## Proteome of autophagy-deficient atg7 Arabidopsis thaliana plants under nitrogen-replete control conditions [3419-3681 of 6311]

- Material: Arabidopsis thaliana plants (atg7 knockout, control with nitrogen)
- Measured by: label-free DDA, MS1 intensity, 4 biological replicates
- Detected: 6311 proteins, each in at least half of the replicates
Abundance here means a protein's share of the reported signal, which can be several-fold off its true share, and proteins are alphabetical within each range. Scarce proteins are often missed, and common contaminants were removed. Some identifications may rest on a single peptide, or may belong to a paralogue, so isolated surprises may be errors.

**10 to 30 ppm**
Symbol	Description
ABCC2	ABC transporter C family member 2
AHA3	ATPase 3, plasma membrane-type
AT1G03110.1	tRNA modification 82
At1g06760	Histone H1.1
At1g64880	S5 DRBM domain-containing protein
At2g33220	NADH dehydrogenase [ubiquinone] 1 alpha subcomplex subunit 13-B
At2g34357	ARM repeat superfamily protein
At2g39960	Signal peptidase complex subunit 2
At2g43620	Endochitinase At2g43620
At3g07030	Alba DNA/RNA-binding protein
At3g26700	non-specific serine/threonine protein kinase
AT4G02120.2	CTP synthase 3
At4g22495	Uncharacterized protein
At4g22530	S-adenosyl-L-methionine-dependent methyltransferases superfamily protein
At4g28706	PfkB-like carbohydrate kinase family protein
At5g04710	M18 aspartyl aminopeptidase2
At5g05030	Neprosin PEP catalytic domain-containing protein
AT5G47860.1	
At5g64400	(thale cress) hypothetical protein
CLPX1	CLP protease regulatory subunit CLPX1, mitochondrial
CPRD49	GDSL esterase/lipase CPRD49
CYP71B2	Cytochrome P450 71B2
FHIT	Bifunctional bis(5'-adenosyl)-triphosphatase/adenylylsulfatase FHIT
GCD1	Small ribosomal subunit protein mS75
GCP2	Gamma-tubulin complex component 2
KAI2	Probable esterase KAI2
LARP1A	La-related protein 1A
LEA14	Probable desiccation-related protein LEA14
MAP1A	Methionine aminopeptidase 1A
NAPRT2	Nicotinate phosphoribosyltransferase 2
PCNA2	Proliferating cell nuclear antigen 2
PWP2	Periodic tryptophan protein 2
RPL7A	Large ribosomal subunit protein uL30z
SAL4	Probable 3'(2'),5'-bisphosphate nucleotidase 4
SEC3A	Exocyst complex component SEC3A
SKIP16	F-box protein SKIP16
TIC56	Protein TIC 56, chloroplastic
VOZ2	Transcription factor VOZ2
VPS54	Vacuolar protein sorting-associated protein 54, chloroplastic
XI-2	Myosin-6

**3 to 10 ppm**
Gene	Protein
AAE1	Butanoate--CoA ligase AAE1
AAO	L-ascorbate oxidase
AATP1	ADP,ATP carrier protein 1, chloroplastic
ABC1K8	Protein ACTIVITY OF BC1 COMPLEX KINASE 8, chloroplastic
ACT11	Actin-11
ADF6	Actin-depolymerizing factor 6
AGD6	Probable ADP-ribosylation factor GTPase-activating protein AGD6
APT3	Adenine phosphoribosyltransferase 3
At1g07360	Zinc finger CCCH domain-containing protein 4
At1g07830	Large ribosomal subunit protein uL29m
At1g09050	Arginine-glutamic acid dipeptide repeat protein
At1g14310	F14L17.7 protein
At1g14450	NADH dehydrogenase [ubiquinone] 1 beta subcomplex subunit 3-B
At1g14620	Large ribosomal subunit protein mL46
At1g20430	Uncharacterized protein
At1g20760	Arabidopsis thaliana EH domain containing protein 1
At1g21060	DUF547 domain-containing protein
At1g22800	Putative methyltransferase At1g22800, mitochondrial
At1g26160	5'-deoxynucleotidase
At1g28660	GDSL esterase/lipase At1g28660
At1g30300	(thale cress) hypothetical protein
At1g30680	Twinkle homolog protein, chloroplastic/mitochondrial
At1g33050	Uncharacterized protein
At1g42480	TLR4 regulator/MIR-interacting MSAP protein
At1g43910	AAA-ATPase At1g43910
At1g47820	(thale cress) hypothetical protein
At1g48570	RanBP2-type domain-containing protein
At1g60990	Putative transferase At1g60990, chloroplastic
At1g64330	At1g64330
At1g65220	W2 domain-containing protein
At1g72340	Translation initiation factor eIF2B subunit alpha
At1g74320	Probable choline kinase 2
At1g78150	(thale cress) hypothetical protein
At2g18330	ATPase family AAA Domain-containing protein 3B1, SHOT1 Binding ATPase 3
At2g18690	Transmembrane protein
At2g20060	Large ribosomal subunit protein uL4m
At2g24030	(thale cress) hypothetical protein
At2g25950	PITH domain protein (DUF1000)
At2g26370	At2g26370
At2g28360	SIT4 phosphatase-associated family protein
At2g30105	LRR repeats and ubiquitin-like domain-containing protein At2g30105
AT2G32180.1	plastid transcriptionally active 18
AT2G34430.1	light-harvesting chlorophyll-protein complex II subunit B1, LIGHT-HARVESTING CHLOROPHYLL-PROTEIN COMPLEX II SUBUNIT B1
AT2G37970.1	haem-binding protein 2, cytosolic heme (tetrapyrrole) binding protein 2
At2g39420	Putative phospholipase
AT2G40316.1	
At2g40730	cytoplasmic tRNA export protein
At2g45180	At2g45180
At3g01850	Ribulose-phosphate 3-epimerase
At3g04650	AT3g04650/F7O18_13
AT3G05090.3	LATERAL ROOT STIMULATOR 1
At3g06035	Uncharacterized GPI-anchored protein At3g06035
AT3G06670.2	PLATINUM SENSITIVE 2 LIKE, Suppressor of MEK 1
At3g15290	(thale cress) hypothetical protein
At3g16760	At3g16760
At3g16850	Polygalacturonase Clade F 5
At3g20230	Ribosomal L18p/L5e family protein
At3g21540	Putative WD-repeat protein
At3g30841	Metalloenzyme domain-containing protein
At3g33530	Transducin family protein / WD-40 repeat family protein
At3g51980	Nucleotide exchange factor Fes1 domain-containing protein
At3g52760	Protein YIP
At3g53980	(thale cress) hypothetical protein
AT3G57220.1	
AT3G58110.1	EAR motif-Containing Adaptor Protein
At3g58470	Protein-lysine N-methyltransferase At3g58470
At3g58600	Adaptin ear-binding coat-associated protein 1 NECAP-1
At4g02370	AT4g02370 protein
At4g10100	Molybdopterin synthase sulfur carrier subunit
At4g12600	Ribosomal protein L7Ae/L30e/S12e/Gadd45 family protein
At4g13350	NSP (nuclear shuttle protein)-interacting GTPase
At4g13860	RNA-binding (RRM/RBD/RNP motifs) family protein
At4g20150	Excitatory amino acid transporter
At4g21570	Organic solute transporter ostalpha protein (DUF300)
At4g23050	non-specific serine/threonine protein kinase
At4g24270	EMBRYO DEFECTIVE 140
At4g26370	Antitermination NusB domain-containing protein
At4g28360	Large ribosomal subunit protein uL22c
At4g28410	Root System Architecture 1
At4g31210	DNA topoisomerase
At4g31810	Small ribosomal subunit protein mS47
At4g32260	PIGMENT DEFECTIVE 334
At4g32940	Vacuolar-processing enzyme gamma-isozyme
At4g33540	Metallo-beta-lactamase family protein
At4g36945	PI-PLC X domain-containing protein At5g67130
At4g38550	Phospholipase-like protein (PEARLI 4) family protein
At4g39110	Probable receptor-like protein kinase At4g39110
At5g05570	Tomosyn
At5g07340	Calnexin homolog 2
At5g10730	NAD(P)-binding domain-containing protein
At5g11330	FAD-binding domain-containing protein
At5g15270	RNA-binding KH domain-containing protein
At5g16150	Plastidic glucose transporter 4
At5g20550	(thale cress) hypothetical protein
At5g20660	Zn-dependent exopeptidases superfamily protein
At5g27990	Pre-rRNA-processing protein TSR2
At5g33406	HAT dimerization domain-containing protein / transposase-like protein
At5g35170	Adenylate kinase 5, chloroplastic
At5g38460	Probable dolichyl pyrophosphate Man9GlcNAc2 alpha-1,3-glucosyltransferase
At5g38640	Translation initiation factor eIF2B subunit delta
At5g45920	GDSL esterase/lipase At5g45920
AT5G50310.1	
AT5G50460.1	
At5g53620	DUF7725 domain-containing protein
AT5G55780.1	
At5g57700	Sialidase domain-containing protein
BASS2	Sodium/pyruvate cotransporter BASS2, chloroplastic
BHP	Serine/threonine-protein kinase 12
CDC48D	Cell division control protein 48 homolog D
CDC48E	Cell division control protein 48 homolog E
CJD1	Protein CHLOROPLAST J-LIKE DOMAIN 1, chloroplastic
CTN	Splicing factor Cactin
CYP40	Peptidyl-prolyl cis-trans isomerase CYP40
DABB1	Stress-response A/B barrel domain-containing protein DABB1
DIR13	Dirigent protein 13
DIR20	Dirigent protein 20
DSK2B	Ubiquitin domain-containing protein DSK2b
EIF4B3	Eukaryotic translation initiation factor 4B3
EML1	Protein EMSY-LIKE 1
ENODL19	Early nodulin-like protein 19
ERDJ2B	DnaJ protein ERDJ2B
EXL2	Protein EXORDIUM-like 2
EXO70A1	Exocyst complex component EXO70A1
FAP2	Fatty-acid-binding protein 2
FATA2	Oleoyl-acyl carrier protein thioesterase 2, chloroplastic
FH	Frataxin, mitochondrial
FKBP53	Peptidyl-prolyl cis-trans isomerase FKBP53
FLR1	Leucine-rich repeat protein FLOR 1
FTRA1	Ferredoxin-thioredoxin reductase subunit A1, chloroplastic
GAMMACA1	Gamma carbonic anhydrase 1, mitochondrial
GEK1	D-aminoacyl-tRNA deacylase
GFA2	Chaperone protein dnaJ GFA2, mitochondrial
GGP3	Gamma-glutamyl peptidase 3
GLP1	Germin-like protein subfamily 3 member 1
GRV2	DnaJ homolog subfamily C GRV2
HDA19	Histone deacetylase 19
HDT4	Histone deacetylase HDT4
HEXO3	Beta-hexosaminidase 3
HMGB1	High mobility group B protein 1
HMGB2	High mobility group B protein 2
HMGB5	High mobility group B protein 5
HP30-1	Chloroplastic import inner membrane translocase subunit HP30-1
HSP21.7	21.7 kDa class VI heat shock protein
HTH	Protein HOTHEAD
IAN9	Immune-associated nucleotide-binding protein 9
ILL2	IAA-amino acid hydrolase ILR1-like 2
IPMS2	2-isopropylmalate synthase 2, chloroplastic
IQD16	Protein IQ-DOMAIN 16
KIN12C	Kinesin-like protein KIN-12C
KTI12	Protein KTI12 homolog
LACS7	Long chain acyl-CoA synthetase 7, peroxisomal
LACS8	Long chain acyl-CoA synthetase 8
LIG1	DNA ligase 1
LIP1	Lipoyl synthase, mitochondrial
LRR-RLK	Probable leucine-rich repeat receptor-like serine/threonine-protein kinase At3g14840
MAEA	Protein MAEA homolog
MAG5	Protein transport protein SEC16A homolog
MAMYB	Transcription factor MAMYB
MIP3	Sec1 family domain-containing protein MIP3
MLS	Malate synthase
MOCS3	Adenylyltransferase and sulfurtransferase MOCS3
MSRB1	Peptide methionine sulfoxide reductase B1, chloroplastic
NHL3	NDR1/HIN1-like protein 3
NIFU1	NifU-like protein 1, chloroplastic
NIFU2	NifU-like protein 2, chloroplastic
NRPA2	DNA-directed RNA polymerase I subunit 2
OEP64	Outer envelope protein 64, chloroplastic
P2	NADP-dependent alkenal double bond reductase P2
PDF2.2	Defensin-like protein 2
PECT1	Ethanolamine-phosphate cytidylyltransferase
PER3	Peroxidase 3
PH1	Pleckstrin homology domain-containing protein 1
PHT2-1	Inorganic phosphate transporter 2-1, chloroplastic
PIFI	Protein POST-ILLUMINATION CHLOROPHYLL FLUORESCENCE INCREASE, chloroplastic
PP7	Serine/threonine-protein phosphatase 7
PPD2	PsbP domain-containing protein 2, chloroplastic
PREP2	Presequence protease 2, chloroplastic/mitochondrial
PRL1	Protein pleiotropic regulatory locus 1
PSBT	Photosystem II 5 kDa protein, chloroplastic
PSD3	Phosphatidylserine decarboxylase proenzyme 3
PTI12	PTI1-like tyrosine-protein kinase 2
RABB1B	Ras-related protein RABB1b
RABE1C	Ras-related protein RABE1c
RAD23A	Probable ubiquitin receptor RAD23a
RBG3	Glycine-rich RNA-binding protein 3, mitochondrial
RH53	DEAD-box ATP-dependent RNA helicase 53, mitochondrial
RNP1	Heterogeneous nuclear ribonucleoprotein 1
RPL13AC	Large ribosomal subunit protein uL13x
RPN8B	26S proteasome non-ATPase regulatory subunit 7 homolog B
RPP0C	Large ribosomal subunit protein uL10x
RZ1C	Glycine-rich RNA-binding protein RZ1C
SAT5	Serine acetyltransferase 5
SBT1.3	Subtilisin-like protease SBT1.3
SDH4	Succinate dehydrogenase subunit 4, mitochondrial
SDH7A	Succinate dehydrogenase subunit 7A, mitochondrial
SIRB	Sirohydrochlorin ferrochelatase, chloroplastic
SRK2D	Serine/threonine-protein kinase SRK2D
SRP19	Signal recognition particle 19 kDa protein
SRX	Sulfiredoxin, chloroplastic/mitochondrial
SSL5	Protein STRICTOSIDINE SYNTHASE-LIKE 5
TAP46	PP2A regulatory subunit TAP46
TFCA	Tubulin-folding cofactor A
TFCE	Tubulin-folding cofactor E
TH1	Thiamine biosynthetic bifunctional enzyme TH1, chloroplastic
TH2	Bifunctional TH2 protein, mitochondrial
TMN7	Transmembrane 9 superfamily member 7
TSO2	Ribonucleoside-diphosphate reductase small chain C
TUBB1	Tubulin beta-1 chain
UBC30	Ubiquitin-conjugating enzyme E2 30
UGT75C1	UDP-glycosyltransferase 75C1
UGT76C1	UDP-glycosyltransferase 76C1
UGT84A3	UDP-glycosyltransferase 84A3
UGT89B1	Flavonol 3-O-glucosyltransferase UGT89B1
VAMP711	Vesicle-associated membrane protein 711
VCR	Varicose-related protein
VHA-c''1	V-type proton ATPase subunit c''1
VPS11	Vacuolar protein-sorting-associated protein 11 homolog
VPS25	Vacuolar protein sorting-associated protein 25
VPS36	Vacuolar protein sorting-associated protein 36
WDR26	WD repeat-containing protein 26 homolog
XRN4	5'-3' exoribonuclease 4
YBEY	Endoribonuclease YBEY, chloroplastic
ZEU1	Thymidylate kinase